# rpsR (Small ribosomal subunit protein bS18), Bordetella pertussis [Q7VV91]

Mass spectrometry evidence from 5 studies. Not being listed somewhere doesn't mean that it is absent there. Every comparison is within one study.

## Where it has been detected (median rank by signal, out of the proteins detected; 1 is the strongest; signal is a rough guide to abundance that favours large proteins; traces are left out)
cultured cells  #610 of 1500 (4 studies, 190 to 800)

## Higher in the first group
Bordetella pertussis Tohama I cultured in Steiner-Scholte medium; hfq deletion vs wild type, both in iron-depleted medium: quantified only in hfq mutant iron-depleted (n=4)
Bordetella pertussis Tohama I cultured in Steiner-Scholte medium; iron-depleted vs iron-replete medium, hfq mutant: quantified only in hfq mutant iron-depleted (n=4)

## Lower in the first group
Bordetella pertussis Tohama I cultured in Steiner-Scholte medium; hfq deletion vs wild type, both in iron-replete medium: quantified only in WT iron-replete (n=4)
Bordetella pertussis Tohama I cultured in Steiner-Scholte medium; iron-depleted vs iron-replete medium, wild type: quantified only in WT iron-replete (n=4)
Bordetella pertussis Tohama I bacterial cells grown in Stainer-Scholte medium; JN1 rplN 5'-UTR mutant vs wild type: 2.1x (n=3)
Bordetella pertussis Tohama I cells from batch bioreactor cultures in chemically defined Stainer-Scholte-derived medium; 18 h 45 min vs 12 h of batch culture: 1.5x (n=3)